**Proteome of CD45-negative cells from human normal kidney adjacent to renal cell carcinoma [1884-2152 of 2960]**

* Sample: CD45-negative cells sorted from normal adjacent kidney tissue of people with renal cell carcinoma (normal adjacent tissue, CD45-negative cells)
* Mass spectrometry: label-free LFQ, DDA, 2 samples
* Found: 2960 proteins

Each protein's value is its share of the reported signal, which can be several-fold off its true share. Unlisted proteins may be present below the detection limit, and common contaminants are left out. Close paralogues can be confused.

Rank	Gene name	Name	Abundance (ppm)	Found in
1884	CHERP	Calcium homeostasis endoplasmic reticulum protein	21	2/2
1885	MRPL14	Large ribosomal subunit protein uL14m	21	2/2
1886	EIF3I	Eukaryotic translation initiation factor 3 subunit I	21	2/2
1887	HTRA2	Serine protease HTRA2, mitochondrial	21	2/2
1888	HLA-DPB1	HLA class II histocompatibility antigen, DP beta 1 chain	21	2/2
1889	MRPL49	Large ribosomal subunit protein mL49	21	2/2
1890	DEFB1	Beta-defensin 1	21	1/2
1891	AKR1B10	Aldo-keto reductase family 1 member B10	21	1/2
1892	SRRM1	Serine/arginine repetitive matrix protein 1	21	2/2
1893	FIP1L1	Pre-mRNA 3'-end-processing factor FIP1	21	2/2
1894	NUP50	Nuclear pore complex protein Nup50	21	1/2
1895	ETF1	Eukaryotic peptide chain release factor subunit 1	20	2/2
1896	AGO2	Protein argonaute-2	20	2/2
1897	SYNPO	Synaptopodin	20	2/2
1898	ECM1	Extracellular matrix protein 1	20	1/2
1899	CRK	Adapter molecule crk	20	2/2
1900	BTF3	Transcription factor BTF3	20	1/2
1901	IGKV3D-20/IGKV3-20	Immunoglobulin kappa variable 3D-20	20	2/2
1902	ERLIN1	Erlin-1	20	2/2
1903	SDF4	45 kDa calcium-binding protein	20	2/2
1904	REXO2	Oligoribonuclease, mitochondrial	20	2/2
1905	FAM136A	Protein FAM136A	20	1/2
1906	FHL2	Four and a half LIM domains protein 2	20	2/2
1907	TAX1BP3	Tax1-binding protein 3	20	2/2
1908	RAB11FIP5	Rab11 family-interacting protein 5	20	2/2
1909	GIT2	ARF GTPase-activating protein GIT2	20	2/2
1910	NOP10	H/ACA ribonucleoprotein complex subunit 3	20	2/2
1911	RAD21	Double-strand-break repair protein rad21 homolog	20	2/2
1912	HDLBP	Vigilin	20	2/2
1913	UPF1	Regulator of nonsense transcripts 1	20	2/2
1914	UBE4A	Ubiquitin conjugation factor E4 A	20	2/2
1915	NDUFB5	NADH dehydrogenase [ubiquinone] 1 beta subcomplex subunit 5, mitochondrial	20	1/2
1916	RCC2	Protein RCC2	20	2/2
1917	BAG3	BAG family molecular chaperone regulator 3	20	2/2
1918	EIF4E	Eukaryotic translation initiation factor 4E	20	2/2
1919	BZW1	eIF5-mimic protein 2	20	2/2
1920	NOS3	Nitric oxide synthase 3	20	1/2
1921	HMGN5	High mobility group nucleosome-binding domain-containing protein 5	20	2/2
1922	AIMP2	Aminoacyl tRNA synthase complex-interacting multifunctional protein 2	20	2/2
1923	CYP27A1	Sterol 26-hydroxylase, mitochondrial	20	2/2
1924	D2HGDH	D-2-hydroxyglutarate dehydrogenase, mitochondrial	19	2/2
1925	UCHL3	Ubiquitin carboxyl-terminal hydrolase isozyme L3	19	2/2
1926	SLFN5	Schlafen family member 5	19	2/2
1927	RRAGC/RRAGD	Ras-related GTP-binding protein C	19	2/2
1928	EIF3K	Eukaryotic translation initiation factor 3 subunit K	19	2/2
1929	CMC4	Cx9C motif-containing protein 4	19	2/2
1930	NCOA5	Nuclear receptor coactivator 5	19	2/2
1931	WDFY1	WD repeat and FYVE domain-containing protein 1	19	2/2
1932	ALAD	Delta-aminolevulinic acid dehydratase	19	2/2
1933	SULT1A1/SULT1A2	Sulfotransferase 1A1	19	2/2
1934	KANK2	KN motif and ankyrin repeat domain-containing protein 2	19	2/2
1935	COPS8	COP9 signalosome complex subunit 8	19	2/2
1936	TLN2	Talin-2	19	2/2
1937	UBL5	Ubiquitin-like protein 5	19	2/2
1938	MRPS17	Small ribosomal subunit protein uS17m	19	2/2
1939	INF2	Inverted formin-2	19	2/2
1940	MRPS11	Small ribosomal subunit protein uS11m	19	2/2
1941	EEA1	Early endosome antigen 1	19	2/2
1942	ICAM1	Intercellular adhesion molecule 1	19	2/2
1943	ATP2B4	Plasma membrane calcium-transporting ATPase 4	19	2/2
1944	BPNT1	3'(2'),5'-bisphosphate nucleotidase 1	19	1/2
1945	MRPS31	Small ribosomal subunit protein mS31	19	2/2
1946	TUBB6	Tubulin beta-6 chain	19	2/2
1947	OSBP	Oxysterol-binding protein 1	18	2/2
1948	MRPL11	Large ribosomal subunit protein uL11m	18	2/2
1949	AKAP12	A-kinase anchor protein 12	18	2/2
1950	NDUFB1	NADH dehydrogenase [ubiquinone] 1 beta subcomplex subunit 1	18	2/2
1951	MXRA7	Matrix-remodeling-associated protein 7	18	2/2
1952	LRRC59	Leucine-rich repeat-containing protein 59	18	2/2
1953	TMEM205	Transmembrane protein 205	18	1/2
1954	RPS15	Small ribosomal subunit protein uS19	18	2/2
1955	RDH11	Retinol dehydrogenase 11	18	2/2
1956	FKBP8	Peptidyl-prolyl cis-trans isomerase FKBP8	18	2/2
1957	DNAJC13	DnaJ homolog subfamily C member 13	18	2/2
1958	RABL3	Rab-like protein 3	18	1/2
1959	EXOC3L2	Exocyst complex component 3-like protein 2	18	2/2
1960	PDCD5	Programmed cell death protein 5	18	1/2
1961	ARHGEF7	Rho guanine nucleotide exchange factor 7	18	2/2
1962	SELENOM	Selenoprotein M	18	1/2
1963	CD163	Scavenger receptor cysteine-rich type 1 protein M130	18	2/2
1964	CUL2	Cullin-2	18	1/2
1965	ARHGAP45	Rho GTPase-activating protein 45	18	1/2
1966	PIP4K2C	Phosphatidylinositol 5-phosphate 4-kinase type-2 gamma	18	2/2
1967	GART	Trifunctional purine biosynthetic protein adenosine-3	18	2/2
1968	TTC38	Tetratricopeptide repeat protein 38	18	2/2
1969	CZIB	CXXC motif containing zinc binding protein	18	2/2
1970	MPC2	Mitochondrial pyruvate carrier 2	18	2/2
1971	EMC8	ER membrane protein complex subunit 8	18	2/2
1972	GLTP	Glycolipid transfer protein	18	1/2
1973	NNMT	Nicotinamide N-methyltransferase	18	2/2
1974	ATPAF2	ATP synthase mitochondrial F1 complex assembly factor 2	18	2/2
1975	STAT5B	Signal transducer and activator of transcription 5B	18	2/2
1976	PRPF4	U4/U6 small nuclear ribonucleoprotein Prp4	18	2/2
1977	EIF3L	Eukaryotic translation initiation factor 3 subunit L	18	2/2
1978	TPP2	Tripeptidyl-peptidase 2	18	2/2
1979	COL4A2	Collagen alpha-2(IV) chain	17	1/2
1980	PLIN2	Perilipin-2	17	2/2
1981	VAMP8	Vesicle-associated membrane protein 8	17	1/2
1982	MRPL38	Large ribosomal subunit protein mL38	17	2/2
1983	MYEF2	Myelin expression factor 2	17	2/2
1984	NAAA	N-acylethanolamine-hydrolyzing acid amidase	17	2/2
1985	PRKCA	Protein kinase C alpha type	17	2/2
1986	AP3D1	AP-3 complex subunit delta-1	17	2/2
1987	NPLOC4	Nuclear protein localization protein 4 homolog	17	2/2
1988	FARSB	Phenylalanine--tRNA ligase beta subunit	17	2/2
1989	SEC24C	Protein transport protein Sec24C	17	2/2
1990	CBX1	Chromobox protein homolog 1	17	2/2
1991	EPS15L1	Epidermal growth factor receptor substrate 15-like 1	17	2/2
1992	NUBPL	Iron-sulfur cluster transfer protein NUBPL	17	2/2
1993	HDAC2	Histone deacetylase 2	17	2/2
1994	NARS2	Asparaginyl-tRNA synthetase	17	1/2
1995	MOGS	Mannosyl-oligosaccharide glucosidase	17	2/2
1996	RPA3	Replication protein A 14 kDa subunit	17	2/2
1997	CAMK2G	Calcium/calmodulin-dependent protein kinase type II subunit gamma	17	2/2
1998	MYO1F	Unconventional myosin-If	17	2/2
1999	POLR2E	DNA-directed RNA polymerases I, II, and III subunit RPABC1	17	2/2
2000	CHMP1A	Charged multivesicular body protein 1a	17	2/2
2001	EPDR1	Mammalian ependymin-related protein 1	17	2/2
2002	UFM1	Ubiquitin-fold modifier 1	17	2/2
2003	ACOT11	Acyl-coenzyme A thioesterase 11	17	2/2
2004	RAE1	mRNA export factor RAE1	17	2/2
2005	DCTN4	Dynactin subunit 4	17	2/2
2006	PRELP	Prolargin	17	2/2
2007	LAMTOR4	Ragulator complex protein LAMTOR4	17	2/2
2008	THOC6	THO complex subunit 6	17	2/2
2009	NUP205	Nuclear pore complex protein Nup205	17	2/2
2010	TMEM70	Transmembrane protein 70, mitochondrial	17	2/2
2011	DPT	Dermatopontin	17	1/2
2012	TMEM109	Voltage-gated monoatomic cation channel TMEM109	16	1/2
2013	CPSF7	Cleavage and polyadenylation specificity factor subunit 7	16	2/2
2014	CRKL	Crk-like protein	16	2/2
2015	RMDN3	Regulator of microtubule dynamics protein 3	16	2/2
2016	GCAT	2-amino-3-ketobutyrate coenzyme A ligase, mitochondrial	16	2/2
2017	NAMPT	Nicotinamide phosphoribosyltransferase	16	2/2
2018	SPTLC1	Serine palmitoyltransferase 1	16	2/2
2019	CARHSP1	Calcium-regulated heat-stable protein 1	16	2/2
2020	GMPR2	GMP reductase 2	16	2/2
2021	USP9X	Ubiquitin carboxyl-terminal hydrolase 9X	16	2/2
2022	TM9SF2	Transmembrane 9 superfamily member 2	16	2/2
2023	PPP6C	Serine/threonine-protein phosphatase 6 catalytic subunit	16	2/2
2024	TSNAX	Translin-associated protein X	16	2/2
2025	NDUFAF3	NADH dehydrogenase [ubiquinone] 1 alpha subcomplex assembly factor 3	16	1/2
2026	DNAJB1	DnaJ homolog subfamily B member 1	16	2/2
2027	SDSL	Serine dehydratase-like	16	2/2
2028	PDS5B	Sister chromatid cohesion protein PDS5 homolog B	16	2/2
2029	TRIR	Telomerase RNA component interacting RNase	16	2/2
2030	SHANK3	SH3 and multiple ankyrin repeat domains protein 3	16	2/2
2031	EPS15	Epidermal growth factor receptor substrate 15	16	2/2
2032	TMEM43	Transmembrane protein 43	16	1/2
2033	PSMB6	Proteasome subunit beta type-6	16	1/2
2034	COPZ1	Coatomer subunit zeta-1	16	2/2
2035	MTAP	S-methyl-5'-thioadenosine phosphorylase	16	2/2
2036	MIPEP	Mitochondrial intermediate peptidase	16	1/2
2037	COMMD9	COMM domain-containing protein 9	16	2/2
2038	ATP6V1G3	V-type proton ATPase subunit G 3	16	1/2
2039	TIAL1	Nucleolysin TIAR	16	2/2
2040	DIAPH1	Protein diaphanous homolog 1	16	2/2
2041	PIP4K2A	Phosphatidylinositol 5-phosphate 4-kinase type-2 alpha	16	2/2
2042	CES1	Liver carboxylesterase 1	16	2/2
2043	EIF3F	Eukaryotic translation initiation factor 3 subunit F	16	2/2
2044	PNPO	Pyridoxine-5'-phosphate oxidase	16	2/2
2045	GAMT	Guanidinoacetate N-methyltransferase	15	2/2
2046	TOLLIP	Toll-interacting protein	15	2/2
2047	SEPTIN8	Septin-8	15	2/2
2048	RNASET2	Ribonuclease T2	15	2/2
2049	MARCKSL1	MARCKS-related protein	15	1/2
2050	CFHR1	Complement factor H-related protein 1	15	1/2
2051	BLMH	Bleomycin hydrolase	15	2/2
2052	CISD2	CDGSH iron-sulfur domain-containing protein 2	15	2/2
2053	NUP133	Nuclear pore complex protein Nup133	15	2/2
2054	SYNPO2	Synaptopodin-2	15	2/2
2055	CTBP2	C-terminal-binding protein 2	15	2/2
2056	SLC22A8	Organic anion transporter 3	15	1/2
2057	PCBD2	Pterin-4-alpha-carbinolamine dehydratase 2	15	2/2
2058	SRPRB	Signal recognition particle receptor subunit beta	15	2/2
2059	FARSA	Phenylalanine--tRNA ligase alpha subunit	15	2/2
2060	TOMM40	Mitochondrial import receptor subunit TOM40 homolog	15	2/2
2061	PARP9	Protein mono-ADP-ribosyltransferase PARP9	15	2/2
2062	VAMP2	Vesicle-associated membrane protein 2	15	1/2
2063	HRAS/NRAS	GTPase HRas	15	2/2
2064	PLA2G4F	Cytosolic phospholipase A2 zeta	15	2/2
2065	ATP6AP1	V-type proton ATPase subunit S1	15	1/2
2066	RBX1	E3 ubiquitin-protein ligase RBX1	15	2/2
2067	RAP1B/RAP1BL	Ras-related protein Rap-1b	14	1/2
2068	UBE2D2/UBE2D3/UBE2D4/…	Ubiquitin-conjugating enzyme E2 D2	14	1/2
2069	FXN	Frataxin, mitochondrial	14	2/2
2070	ZNF512	Zinc finger protein 512	14	2/2
2071	PDZK1IP1	PDZK1-interacting protein 1	14	1/2
2072	CSNK2A2	Casein kinase II subunit alpha'	14	2/2
2073	CSDE1	Cold shock domain-containing protein E1	14	2/2
2074	CSTF2/CSTF2T	Cleavage stimulation factor subunit 2	14	2/2
2075	PPIE	Peptidyl-prolyl cis-trans isomerase E	14	2/2
2076	GDA	Guanine deaminase	14	1/2
2077	RSL1D1	Ribosomal L1 domain-containing protein 1	14	2/2
2078	MRPL4	Large ribosomal subunit protein uL4m	14	2/2
2079	HMGB3	High mobility group protein B3	14	1/2
2080	ACAT2	Acetyl-CoA acetyltransferase, cytosolic	14	1/2
2081	PELP1	Proline-, glutamic acid- and leucine-rich protein 1	14	2/2
2082	FOS	Protein c-Fos	14	1/2
2083	EMC1	ER membrane protein complex subunit 1	14	2/2
2084	RHOG	Rho-related GTP-binding protein RhoG	14	2/2
2085	MFF	Mitochondrial fission factor	14	2/2
2086	MRPS6	Small ribosomal subunit protein bS6m	14	2/2
2087	MX1	Interferon-induced GTP-binding protein Mx1	14	1/2
2088	VNN1	Pantetheinase	14	1/2
2089	HDAC6	Protein deacetylase HDAC6	14	2/2
2090	MCU	Calcium uniporter protein, mitochondrial	14	2/2
2091	AP1G1	AP-1 complex subunit gamma-1	14	2/2
2092	CLPX	ATP-dependent clpX-like chaperone, mitochondrial	14	2/2
2093	FBLIM1	Filamin-binding LIM protein 1	14	2/2
2094	RANGAP1	Ran GTPase-activating protein 1	14	2/2
2095	PSMB5	Proteasome subunit beta type-5	14	1/2
2096	NSUN7	Putative methyltransferase NSUN7	14	2/2
2097	FAF2	FAS-associated factor 2	14	2/2
2098	EFR3A	Protein EFR3 homolog A	14	1/2
2099	PVALB	Parvalbumin alpha	14	1/2
2100	PLXNB2	Plexin-B2	13	2/2
2101	EIF2AK2	Interferon-induced, double-stranded RNA-activated protein kinase	13	2/2
2102	PCNA	Proliferating cell nuclear antigen	13	2/2
2103	DTNB/DTNA	Dystrobrevin beta	13	2/2
2104	CORO7	Coronin-7	13	2/2
2105	SAFB2	Scaffold attachment factor B2	13	1/2
2106	XPNPEP1	Xaa-Pro aminopeptidase 1	13	2/2
2107	NDUFB3	NADH dehydrogenase [ubiquinone] 1 beta subcomplex subunit 3	13	1/2
2108	SFXN5	Sideroflexin-5	13	2/2
2109	DDX46	Probable ATP-dependent RNA helicase DDX46	13	2/2
2110	THOC5	THO complex subunit 5	13	2/2
2111	PSMB9	Proteasome subunit beta type-9	13	1/2
2112	NDUFV3	NADH dehydrogenase [ubiquinone] flavoprotein 3, mitochondrial	13	1/2
2113	HSPH1	Heat shock protein 105 kDa	13	2/2
2114	MAP7	Ensconsin	13	2/2
2115	TAPBP	Tapasin	13	1/2
2116	PLSCR1	Phospholipid scramblase 1	13	1/2
2117	ADH6	Alcohol dehydrogenase 6	13	1/2
2118	TRIOBP	TRIO and F-actin-binding protein	13	2/2
2119	ESAM	Endothelial cell-selective adhesion molecule	13	2/2
2120	COQ6	Ubiquinone biosynthesis monooxygenase COQ6, mitochondrial	13	2/2
2121	NDUFB11	NADH dehydrogenase [ubiquinone] 1 beta subcomplex subunit 11, mitochondrial	13	1/2
2122	PPP5C	Serine/threonine-protein phosphatase 5	13	2/2
2123	LRATD2	Protein LRATD2	13	2/2
2124	RPL27	Large ribosomal subunit protein eL27	13	1/2
2125	GLRX3	Glutaredoxin-3	13	2/2
2126	ABRACL	Costars family protein ABRACL	13	2/2
2127	BOLA3	BolA-like protein 3	13	1/2
2128	UBA6	Ubiquitin-like modifier-activating enzyme 6	13	2/2
2129	RTN1	Reticulon-1	13	2/2
2130	HTATSF1	17S U2 SnRNP complex component HTATSF1	13	2/2
2131	RHOB	Rho-related GTP-binding protein RhoB	13	2/2
2132	PPM1G	Protein phosphatase 1G	13	2/2
2133	SNX27	Sorting nexin-27	13	2/2
2134	CAB39	Calcium-binding protein 39	13	2/2
2135	MRPS28	Small ribosomal subunit protein bS1m	13	2/2
2136	ZNF207	BUB3-interacting and GLEBS motif-containing protein ZNF207	13	1/2
2137	GUK1	Guanylate kinase	13	2/2
2138	APOBR	Apolipoprotein B receptor	13	1/2
2139	BIN1	Myc box-dependent-interacting protein 1	13	2/2
2140	PLAT	Tissue-type plasminogen activator	13	2/2
2141	RAB5B	Ras-related protein Rab-5B	13	2/2
2142	NAPRT	Nicotinate phosphoribosyltransferase	13	2/2
2143	SMARCE1	SWI/SNF-related matrix-associated actin-dependent regulator of chromatin subfamily E member 1	13	1/2
2144	SRP72	Signal recognition particle subunit SRP72	13	1/2
2145	SBDS	Ribosome maturation protein SBDS	13	2/2
2146	NIBAN1	Protein Niban 1	13	1/2
2147	SPCS2	Signal peptidase complex subunit 2	13	1/2
2148	PRKAB1	5'-AMP-activated protein kinase subunit beta-1	13	2/2
2149	PSME3	Proteasome activator complex subunit 3	12	2/2
2150	NUP58	Nucleoporin p58/p45	12	2/2
2151	ALDH16A1	Aldehyde dehydrogenase family 16 member A1	12	2/2
2152	RCC1L	RCC1-like G exchanging factor-like protein	12	2/2